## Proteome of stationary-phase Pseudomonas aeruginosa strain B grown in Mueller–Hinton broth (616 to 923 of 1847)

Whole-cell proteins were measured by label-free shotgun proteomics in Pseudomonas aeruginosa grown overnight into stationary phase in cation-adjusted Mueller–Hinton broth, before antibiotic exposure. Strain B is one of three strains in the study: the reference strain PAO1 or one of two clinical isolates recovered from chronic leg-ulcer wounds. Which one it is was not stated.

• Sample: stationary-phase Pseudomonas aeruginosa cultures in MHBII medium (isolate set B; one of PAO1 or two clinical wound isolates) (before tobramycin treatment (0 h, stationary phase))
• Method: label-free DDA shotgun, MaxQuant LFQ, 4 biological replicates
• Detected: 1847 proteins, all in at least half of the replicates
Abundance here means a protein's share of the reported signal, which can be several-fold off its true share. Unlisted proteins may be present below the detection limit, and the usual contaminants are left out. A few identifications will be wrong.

• ccoP2 – Cbb3-type cytochrome c oxidase subunit [Q9I3G2]	200 ppm
• PA1767 – Inactive transglutaminase fused to 7 transmembrane helices [Q9I2X2]	200 ppm
• estA – Esterase EstA [O33407]	200 ppm
• PA3615 – AMP nucleosidase [Q9HY11]	200 ppm
• trpB – Tryptophan synthase beta chain [P07345]	200 ppm
• amn – AMP nucleosidase [Q9HX46]	200 ppm
• PA3347 – STAS domain-containing protein [Q9HYP8]	200 ppm
• pheA – Bifunctional chorismate mutase/prephenate dehydratase [Q9HZ67]	190 ppm
• hutC – Histidine utilization repressor [Q9HU78]	190 ppm
• PA0759 – Folate-binding protein [Q9I5H0]	190 ppm
• gcvH1 – Glycine cleavage system H protein 1 [Q9I136]	190 ppm
• fabA – 3-hydroxydecanoyl-[acyl-carrier-protein] dehydratase [O33877]	190 ppm
• PA4026 – Probable acetyltransferase [Q9HX01]	190 ppm
• purE – N5-carboxyaminoimidazole ribonucleotide mutase [P72157]	190 ppm
• PA4461 – Probable ATP-binding component of ABC transporter [Q9HVV6]	190 ppm
• PA0660 – Uncharacterized protein [Q9I5R1]	190 ppm
• PA4292 – Phosphate transporter [Q9HWA8]	190 ppm
• PA3123 – RidA family protein [Q9HZA1]	190 ppm
• gatC – Glutamyl-tRNA(Gln) amidotransferase subunit C [Q9HVT9]	190 ppm
• PA3674 – Lipoprotein [Q9HXW6]	190 ppm
• rdgC – Recombination-associated protein RdgC [Q9HYX7]	190 ppm
• pfpI – Protease PfpI [Q9I6D8]	190 ppm
• PA2980 – UPF0434 protein PA2980 [Q9HZM4]	190 ppm
• PA2491 – Probable oxidoreductase [Q9I0Z1]	190 ppm
• PA4434 – Probable oxidoreductase [Q9HVY1]	180 ppm
• PA3329 – Phthiocerol/phthiodiolone dimycocerosyl transferase [Q9HYR6]	180 ppm
• pirA – Ferric enterobactin receptor PirA [Q9I527]	180 ppm
• PA4667 – TPR repeat-containing protein PA4667 [P42810]	180 ppm
• typA – Regulatory protein TypA [Q9HU67]	180 ppm
• pyrB – Aspartate carbamoyltransferase catalytic subunit [Q59653]	180 ppm
• ctpM – Methyl-accepting chemotaxis protein CtpM [Q9I0I6]	180 ppm
• PA0838 – Glutathione peroxidase [Q9I5A2]	180 ppm
• PA0039 – DUF1161 domain-containing protein [Q9I793]	180 ppm
• rpoZ – DNA-directed RNA polymerase subunit omega [Q9HTM1]	180 ppm
• PA3804 – HTH cro/C1-type domain-containing protein [Q9HXJ3]	180 ppm
• leuB – 3-isopropylmalate dehydrogenase [Q51375]	170 ppm
• rpmA – Large ribosomal subunit protein bL27 [Q9HVL7]	170 ppm
• ihfB – Integration host factor subunit beta [Q51473]	170 ppm
• acsA2 – Acetyl-coenzyme A synthetase 2 [Q9HV66]	170 ppm
• hisB – Imidazoleglycerol-phosphate dehydratase [Q9HU41]	170 ppm
• PA5441 – Outer membrane assembly lipoprotein YfiO [Q9HTC5]	170 ppm
• PA5335 – YicC family protein [Q9HTM3]	170 ppm
• PA5028 – AAA domain-containing protein [Q9HUE1]	170 ppm
• PA1076 – Acetyl-CoA carboxylase alpha subunit [Q9I4Q3]	170 ppm
• fleN – Antiactivator FleN [G3XD64]	170 ppm
• apeB – Probable M18 family aminopeptidase 2 [Q9HYZ3]	170 ppm
• pyrC – Dihydroorotase [P72170]	170 ppm
• PA2330 – Acyl-CoA dehydrogenase/oxidase N-terminal domain-containing protein [Q9I1E8]	170 ppm
• rmlC – dTDP-4-dehydrorhamnose 3,5-epimerase [Q9HU21]	160 ppm
• nfuA – Fe/S biogenesis protein NfuA [Q9I2P8]	160 ppm
• murG – UDP-N-acetylglucosamine--N-acetylmuramyl-(pentapeptide) pyrophosphoryl-undecaprenol N-acetylglucosamine transferase [Q9HW01]	160 ppm
• pilM – Type IV pilus inner membrane component PilM [G3XD28]	160 ppm
• PA3728 – AAA family ATPase [Q9HXR4]	160 ppm
• PA3004 – S-methyl-5'-thioinosine phosphorylase [Q9HZK1]	160 ppm
• lepA – Elongation factor 4 [Q9I5G8]	160 ppm
• thiG – Thiazole synthase [Q9I6B4]	160 ppm
• rpsT – Small ribosomal subunit protein bS20 [Q9HVM1]	160 ppm
• ambE – AMB antimetabolite synthetase AmbE [Q9I1H3]	160 ppm
• PA2823 – Uncharacterized protein [Q9I020]	160 ppm
• argA – Amino-acid acetyltransferase [P22567]	160 ppm
• PA5303 – RidA family protein [Q9HTQ1]	160 ppm
• tatA – Sec-independent protein translocase protein TatA [Q9HUB5]	160 ppm
• ptsN – Nitrogen regulatory protein [Q9HVV4]	160 ppm
• PA2323 – Probable glyceraldehyde-3-phosphate dehydrogenase [Q9I1F5]	160 ppm
• ackA – Acetate kinase [Q9I5A4]	160 ppm
• pyrR – Bifunctional protein PyrR [Q9X6W6]	150 ppm
• gpsA – Glycerol-3-phosphate dehydrogenase [NAD(P)+] [Q9I3A8]	150 ppm
• ilvH – Acetolactate synthase isozyme III small subunit [Q9HVA1]	150 ppm
• PA0469 – PPM-type phosphatase domain-containing protein [Q9I649]	150 ppm
• PA3965 – Probable transcriptional regulator [Q9HX51]	150 ppm
• tolR – Tol-Pal system protein TolR [P50599]	150 ppm
• nagZ – Beta-hexosaminidase [Q9HZK0]	150 ppm
• PA0586 – SpoVR family protein [Q9I5V1]	150 ppm
• mupP – N-acetylmuramic acid 6-phosphate phosphatase [Q9HZ62]	150 ppm
• PA4843 – Probable two-component response regulator [Q9HUW7]	150 ppm
• cysE – O-acetylserine synthase [Q9HXI6]	150 ppm
• pdxJ – Pyridoxine 5'-phosphate synthase [Q9I5G5]	150 ppm
• phoP – Two-component response regulator PhoP [Q9I4F9]	150 ppm
• PA1832 – Probable protease [Q9I2R3]	150 ppm
• cycB – Cytochrome c5 [Q9HTQ4]	150 ppm
• PA1828 – Probable short-chain dehydrogenase [Q9I2R7]	150 ppm
• PA1293 – Strictosidine synthase conserved region domain-containing protein [Q9I451]	150 ppm
• PA3795 – Probable oxidoreductase [Q9HXK2]	150 ppm
• PA1821 – Probable enoyl-CoA hydratase/isomerase [Q9I2S4]	140 ppm
• hisC1 – Histidinol-phosphate aminotransferase 1 [Q9HVX0]	140 ppm
• PA3208 – Putative NAD(P)H nitroreductase [Q9HZ32]	140 ppm
• kdsD – Arabinose 5-phosphate isomerase KdsD [Q9HVW0]	140 ppm
• PA5064 – Ubiquinone biosynthesis accessory factor UbiJ [Q9HUB9]	140 ppm
• gcd – Glucose dehydrogenase [Q9I1I5]	140 ppm
• PA4465 – Nucleotide-binding protein PA4465 [Q9HVV3]	140 ppm
• cheR1 – Chemotaxis protein methyltransferase 1 [O87131]	140 ppm
• PA0950 – Arsenate reductase [Q9I508]	140 ppm
• pheC – Cyclohexadienyl dehydratase [Q01269]	140 ppm
• astB – N-succinylarginine dihydrolase [O50175]	140 ppm
• pyrC' – Dihydroorotase-like protein [Q51551]	140 ppm
• PA3173 – Probable short-chain dehydrogenase [Q9HZ61]	140 ppm
• PA1550 – FixH family protein [Q9I3G7]	140 ppm
• pslD – PslD [Q9I1N5]	140 ppm
• PA4362 – Saccharopine dehydrogenase NADP binding domain-containing protein [Q9HW39]	140 ppm
• PA0946 – DUF2066 domain-containing protein [Q9I512]	140 ppm
• PA1748 – Probable enoyl-CoA hydratase/isomerase [Q9I2Y9]	140 ppm
• PA3302 – MaoC-like domain-containing protein [G3XD52]	140 ppm
• folE1 – GTP cyclohydrolase 1 1 [Q9HYG8]	140 ppm
• glmU – Bifunctional protein GlmU [Q9HT22]	140 ppm
• ftsE – Cell division ATP-binding protein FtsE [Q9I6C0]	140 ppm
• murD – UDP-N-acetylmuramoylalanine--D-glutamate ligase [Q9HVZ9]	140 ppm
• PA1769 – Putative phosphoenolpyruvate synthase regulatory protein [Q9I2X0]	140 ppm
• murC – UDP-N-acetylmuramate--L-alanine ligase [Q9HW02]	140 ppm
• pdxH – Pyridoxine/pyridoxamine 5'-phosphate oxidase [Q9I4S5]	130 ppm
• nuoB – NADH-quinone oxidoreductase subunit B [Q9I0K0]	130 ppm
• fimX – FimX [Q9HUK6]	130 ppm
• PA0558 – Methyltransferase type 11 domain-containing protein [Q9I5X8]	130 ppm
• prfB – Peptide chain release factor 2 [E1JGJ8]	130 ppm
• PA4632 – Peptidase M48 domain-containing protein [Q9HVF9]	130 ppm
• folX – Dihydroneopterin triphosphate 2'-epimerase [Q9HYG7]	130 ppm
• PA3234 – Probable sodium:solute symporter [Q9HZ06]	130 ppm
• PA2707 – AAA+ ATPase domain-containing protein [Q9I0D5]	130 ppm
• PA0372 – Probable zinc protease [Q9I6C2]	130 ppm
• aguA – Agmatine deiminase [Q9I6J9]	130 ppm
• PA5027 – UspA domain-containing protein [Q9HUE2]	130 ppm
• coq7 – 3-demethoxyubiquinol 3-hydroxylase [Q9I5R6]	130 ppm
• aroB – 3-dehydroquinate synthase [P34002]	130 ppm
• PA4676 – Carbonic anhydrase [Q9HVB9]	130 ppm
• PA1623 – Glutathione S-transferase [Q9I399]	130 ppm
• ldh – Leucine dehydrogenase [Q9HYI7]	130 ppm
• PA4454 – Mce/MlaD domain-containing protein [Q9HVW3]	130 ppm
• secY – Protein translocase subunit SecY [Q9HWF5]	130 ppm
• PA1742 – Probable amidotransferase [Q9I2Z5]	130 ppm
• PA4611 – DUF465 domain-containing protein [Q9HVH9]	130 ppm
• PA5422 – Putative glucose-6-phosphate 1-epimerase [Q9HTE2]	130 ppm
• aroC – Chorismate synthase [Q9I344]	130 ppm
• slyD – Peptidyl-prolyl cis-trans isomerase [Q9I5A3]	130 ppm
• ribC – Riboflavin synthase alpha chain [Q9HWX3]	130 ppm
• PA2034 – Methyltransferase domain-containing protein [Q9I281]	130 ppm
• PA4606 – CstA N-terminal domain-containing protein [Q9HVI3]	130 ppm
• der – GTPase Der [Q9HXJ8]	130 ppm
• PA3924 – Probable medium-chain acyl-CoA ligase [Q9HX89]	130 ppm
• cynS – Cyanate hydratase [Q9I263]	120 ppm
• rnk – Nucleoside diphosphate kinase regulator [Q9HTS6]	120 ppm
• surA – Chaperone SurA [Q9I5U3]	120 ppm
• nrdJb – ribonucleoside-diphosphate reductase [Q9HT77]	120 ppm
• cafA – Cytoplasmic axial filament protein [Q9HVU4]	120 ppm
• ccoO1 – Cytochrome c oxidase, cbb3-type, CcoO subunit [Q9I3G4]	120 ppm
• PA4308 – AAA+ ATPase domain-containing protein [Q9HW92]	120 ppm
• PA0935 – Nucleoside triphosphate pyrophosphohydrolase [Q9I523]	120 ppm
• rpmF – Large ribosomal subunit protein bL32 [Q9HZN4]	120 ppm
• xthA – Exodeoxyribonuclease III [Q9I0T9]	120 ppm
• hutF – Formimidoylglutamate deiminase [Q9HU77]	120 ppm
• yidC – Membrane protein insertase YidC [Q9HT06]	120 ppm
• proB – Glutamate 5-kinase [Q9HVL9]	120 ppm
• obg – GTPase Obg [Q9HVL8]	120 ppm
• rsmH – Ribosomal RNA small subunit methyltransferase H [Q9HVZ5]	120 ppm
• pyrE – Orotate phosphoribosyltransferase [P50587]	120 ppm
• piuC – PKHD-type hydroxylase PiuC [Q9HVQ7]	120 ppm
• ldcA – Lysine decarboxylase LdcA [Q9I2S7]	120 ppm
• proC – Pyrroline-5-carboxylate reductase [P22008]	120 ppm
• speA – Biosynthetic arginine decarboxylase [Q9HUX1]	120 ppm
• pilO – Type IV pilus inner membrane component PilO [G3XD51]	120 ppm
• PA5289 – Ubiquinone biosynthesis accessory factor UbiK [Q9HTR5]	120 ppm
• mtnD – Acireductone dioxygenase [Q9I341]	120 ppm
• PA2754 – DUF883 domain-containing protein [Q9I089]	120 ppm
• gcvP2 – Glycine dehydrogenase (decarboxylating) 2 [Q9HTX7]	120 ppm
• PA1608 – Probable chemotaxis transducer [Q9I3B3]	120 ppm
• nqrC – Na(+)-translocating NADH-quinone reductase subunit C [Q9HZK8]	120 ppm
• murF – UDP-N-acetylmuramoyl-tripeptide--D-alanyl-D-alanine ligase [Q9HVZ7]	120 ppm
• PA0961 – Probable cold-shock protein [Q9I4Z8]	120 ppm
• PA4604 – CobW C-terminal domain-containing protein [Q9HVI5]	110 ppm
• ispH – 4-hydroxy-3-methylbut-2-enyl diphosphate reductase [Q9HVM7]	110 ppm
• rpoS – RNA polymerase sigma factor RpoS [P45684]	110 ppm
• PA2805 – Chromosome partitioning protein ParA [Q9I038]	110 ppm
• PA2973 – Probable peptidase [Q9HZN1]	110 ppm
• hisZ – ATP phosphoribosyltransferase regulatory subunit [Q9HUM5]	110 ppm
• aroQ1 – 3-dehydroquinate dehydratase 1 [O30557]	110 ppm
• PA3859 – Carboxylesterase [Q9HXE7]	110 ppm
• pcnB – Poly(A) polymerase I [Q9HV72]	110 ppm
• panC – Pantothenate synthetase [Q9HV69]	110 ppm
• hisG – ATP phosphoribosyltransferase [Q9HVW8]	110 ppm
• lolD – Lipoprotein-releasing system ATP-binding protein LolD [Q9HZL7]	110 ppm
• nadC – Nicotinate-nucleotide pyrophosphorylase [carboxylating] [P30819]	110 ppm
• cobW – Zinc chaperone CobW [Q9HZQ2]	110 ppm
• PA4322 – AAA+ ATPase domain-containing protein [Q9HW79]	110 ppm
• PA4702 – Pentapeptide repeat-containing protein [Q9HV95]	110 ppm
• PA5285 – Transcriptional regulator SutA RNAP-binding domain-containing protein [Q9HTR9]	110 ppm
• PA4785 – Probable acyl-CoA thiolase [Q9HV23]	110 ppm
• PA3849 – Nucleoid-associated protein PA3849 [Q9HXF7]	110 ppm
• hslV – ATP-dependent protease subunit HslV [Q9HUC6]	110 ppm
• cheZ – Protein phosphatase CheZ [Q51434]	110 ppm
• hutH – Histidine ammonia-lyase [Q9HU85]	110 ppm
• PA3416 – Probable pyruvate dehydrogenase E1 component, beta chain [Q9HYI9]	110 ppm
• PA4642 – Aminopeptidase [Q9HVF0]	110 ppm
• PA3730 – DUF1449 family protein [Q9HXR2]	110 ppm
• spoT – Guanosine-3,5-bis(Diphosphate) 3-pyrophosphohydrolase [Q9HTM0]	110 ppm
• PA3214 – ABC-type transport auxiliary lipoprotein component domain-containing protein [Q9HZ26]	110 ppm
• xcpQ – Secretin XcpQ [P35818]	110 ppm
• PA1520 – Probable transcriptional regulator [Q9I3J3]	110 ppm
• minC – Probable septum site-determining protein MinC [Q9HYZ7]	110 ppm
• nuoI – NADH-quinone oxidoreductase subunit I [Q9I0J4]	110 ppm
• ppnP – Pyrimidine/purine nucleoside phosphorylase [Q9I3E3]	110 ppm
• pmpR – Transcriptional regulatory protein PmpR [Q51423]	110 ppm
• PA2572 – Probable two-component response regulator [Q9I0R4]	110 ppm
• aprD – Alkaline protease secretion ATP-binding protein AprD [Q03024]	110 ppm
• xcpT – Type II secretion system core protein G [Q00514]	110 ppm
• PA4792 – GP-PDE domain-containing protein [Q9HV16]	100 ppm
• PA4469 – Tetratricopeptide repeat protein [Q9HVV0]	100 ppm
• PA4017 – Oxidoreductase [Q9HX10]	100 ppm
• purU1 – Formyltetrahydrofolate deformylase [Q9HW87]	100 ppm
• clpV1 – AAA+ ATPase ClpV1 [Q9I742]	100 ppm
• secG – Protein-export membrane protein SecG [Q9HV52]	100 ppm
• PA2551 – Probable transcriptional regulator [Q9I0T3]	100 ppm
• PA4163 – Amidase domain-containing protein [Q9HWL8]	100 ppm
• bamE – Outer membrane protein assembly factor BamE [O68562]	100 ppm
• PA3768 – Probable metallo-oxidoreductase [Q9HXM7]	100 ppm
• PA4079 – Probable dehydrogenase [Q9HWU9]	100 ppm
• PA1061 – L-cysteine desulfhydrase Cds1 [Q9I4R3]	100 ppm
• PA3413 – YebG family protein [Q9HYJ2]	100 ppm
• PA3925 – Probable acyl-CoA thiolase [G3XD40]	100 ppm
• PA3690 – Probable metal-transporting P-type ATPase [Q9HXV0]	100 ppm
• PA3458 – Probable transcriptional regulator [Q9HYE8]	100 ppm
• pilN – Type IV pilus inner membrane component PilN [G3XD30]	97 ppm
• nusB – Transcription antitermination protein NusB [Q9HWX6]	97 ppm
• infA – Translation initiation factor IF-1 [P65116]	97 ppm
• PA2603 – Probable thiosulfate sulfurtransferase [Q9I0N4]	97 ppm
• rlmM – Ribosomal RNA large subunit methyltransferase M [Q9I3F4]	97 ppm
• rmf – Ribosome modulation factor [Q9HZF9]	96 ppm
• ispG – 4-hydroxy-3-methylbut-2-en-1-yl diphosphate synthase (flavodoxin) [Q9HXJ4]	96 ppm
• PA3213 – Mce/MlaD domain-containing protein [Q9HZ27]	96 ppm
• ung – Uracil-DNA glycosylase [Q9I5H9]	95 ppm
• algB – Alginate biosynthesis transcriptional regulatory protein AlgB [P23747]	95 ppm
• PA3696 – TIGR00266 family protein [Q9HXU4]	95 ppm
• PA4430 – Cytochrome b [Q9HVY5]	94 ppm
• ilvA1 – L-threonine dehydratase [Q9I6G0]	94 ppm
• PA0938 – Chain-length determining protein [Q9I520]	94 ppm
• PA3023 – Probable lipid kinase YegS-like [Q9HZI3]	94 ppm
• nadB – L-aspartate oxidase [Q51363]	93 ppm
• ffh – Signal recognition particle protein [Q9HXP8]	93 ppm
• dapF – Diaminopimelate epimerase [Q51564]	93 ppm
• PA1576 – Probable 3-hydroxyisobutyrate dehydrogenase [Q9I3E1]	93 ppm
• PA0953 – Probable thioredoxin [Q9I505]	93 ppm
• dcd – dCTP deaminase [Q9HYC9]	93 ppm
• prfC – Peptide chain release factor 3 [Q9HXB0]	92 ppm
• PA5148 – Probable Fe(2+)-trafficking protein [Q9HU36]	92 ppm
• PA1226 – Probable transcriptional regulator [Q9I4B2]	92 ppm
• ppx – Exopolyphosphatase [Q9ZN70]	92 ppm
• ftsY – Signal recognition particle receptor FtsY [Q9I6C1]	91 ppm
• msuD – Methanesulfonate monooxygenase [Q9I1C2]	91 ppm
• pilP – Type IV pilus inner membrane component PilP [G3XCX7]	91 ppm
• PA3038 – Probable porin [Q9HZH0]	90 ppm
• dgt – Probable deoxyguanosinetriphosphate triphosphohydrolase [Q9I4L1]	90 ppm
• PA4576 – Endopeptidase La [Q9HVK8]	90 ppm
• PA2900 – Probable outer membrane protein [Q9HZU7]	90 ppm
• PA4960 – Probable phosphoserine phosphatase [Q9HUK5]	90 ppm
• gmd – GDP-mannose 4,6-dehydratase [Q51366]	90 ppm
• PA4491 – DUF2138 domain-containing protein [Q9HVT0]	89 ppm
• PA3567 – Zinc-type alcohol dehydrogenase-like protein [Q9HY50]	89 ppm
• smpB – SsrA-binding protein [Q9HV40]	89 ppm
• rapA – RNA polymerase-associated protein RapA [Q9HYT6]	89 ppm
• PA2920 – Probable chemotaxis transducer [Q9HZS7]	89 ppm
• PA5221 – Probable FAD-dependent monooxygenase [Q9HTW9]	88 ppm
• PA3796 – DUF937 domain-containing protein [Q9HXK1]	88 ppm
• ddlB – D-alanine--D-alanine ligase B [Q9LCT6]	88 ppm
• nirS – Nitrite reductase [P24474]	87 ppm
• fecA – Fe(III) dicitrate transport protein FecA [Q9HXB2]	87 ppm
• PA1064 – Lipoprotein [Q9I4R0]	87 ppm
• xseB – Exodeoxyribonuclease 7 small subunit [Q9HWY5]	87 ppm
• PA1301 – Probable transmembrane sensor [Q9I443]	87 ppm
• PA5438 – Probable transcriptional regulator [Q9HTC8]	87 ppm
• PA4474 – Metalloprotease TldD [Q9HVU7]	87 ppm
• edd – Phosphogluconate dehydratase [P31961]	87 ppm
• PA1750 – Phospho-2-dehydro-3-deoxyheptonate aldolase [Q9I2Y7]	86 ppm
• PA5004 – Probable glycosyl transferase [Q9HUG1]	86 ppm
• rpe – Ribulose-phosphate 3-epimerase [Q9I5T1]	86 ppm
• PA5130 – Rhodanese domain-containing protein [Q9HU54]	85 ppm
• PA0335 – Histidinol-phosphatase [Q9I6F6]	85 ppm
• tpiA – Triosephosphate isomerase [Q9HV51]	84 ppm
• ppiC2 – Peptidylprolyl isomerase [Q9HWK5]	84 ppm
• cmpX – Conserved cytoplasmic membrane protein, CmpX protein [G3XCV6]	84 ppm
• aruG – Arginine N-succinyltransferase subunit beta [P80358]	84 ppm
• PA2040 – Probable glutamine synthetase [Q9I275]	84 ppm
• rnt – Ribonuclease T [Q9HY82]	84 ppm
• ychF – Ribosome-binding ATPase YchF [Q9HVC2]	83 ppm
• metH – Methionine synthase [Q9I2Q2]	83 ppm
• secF – Protein translocase subunit SecF [Q9HXI2]	82 ppm
• coaC – Coenzyme A biosynthesis bifunctional protein CoaBC [Q9HTN4]	82 ppm
• PA3042 – Uncharacterized protein [Q9HZG6]	82 ppm
• PA3664 – ArsC family reductase [Q9HXX5]	81 ppm
• PA2402 – Probable non-ribosomal peptide synthetase [Q9I179]	81 ppm
• nrdR – Transcriptional repressor NrdR [Q9HWX1]	81 ppm
• psd – Phosphatidylserine decarboxylase proenzyme [Q9HUK8]	81 ppm
• PA4689 – Mce/MlaD domain-containing protein [Q9HVA6]	81 ppm
• pilB – Type IV pilus assembly ATPase PilB [P22608]	81 ppm
• PA3270 – N-acetyltransferase domain-containing protein [Q9HYX1]	81 ppm
• tssB1 – Type VI secretion system sheath protein TssB1 [Q9I749]	80 ppm
• PA2990 – Probable phosphodiesterase [Q9HZL4]	80 ppm
• PA3932 – Probable transcriptional regulator [Q9HX84]	80 ppm
• PA2883 – DUF2897 family protein [Q9HZW4]	79 ppm
• PA2540 – Bifunctional alpha/beta hydrolase/class I SAM-dependent methyltransferase [Q9I0U4]	79 ppm
• algU – RNA polymerase sigma-H factor [Q06198]	79 ppm
• suhB – Nus factor SuhB [Q9HXI4]	79 ppm
• codA – Cytosine deaminase [Q9I680]	78 ppm
• PA2679 – Methyltransferase type 11 domain-containing protein [Q9I0F9]	78 ppm
• lptH – Lipopolysaccharide export system protein LptH [Q9HVV7]	78 ppm
• PA2348 – Luciferase-like domain-containing protein [Q9I1D0]	78 ppm
• oprB – Porin B [Q51485]	78 ppm
• glnE – Bifunctional glutamine synthetase adenylyltransferase/adenylyl-removing enzyme [Q9HUF4]	77 ppm
• cheY – Chemotaxis protein CheY [Q51455]	77 ppm
• PA5210 – Probable secretion pathway ATPase [Q9HTY0]	77 ppm
• glyA1 – Serine hydroxymethyltransferase 1 [Q9HTE9]	77 ppm
• PA1494 – Mucoidy inhibitor MuiA [Q9I3L8]	77 ppm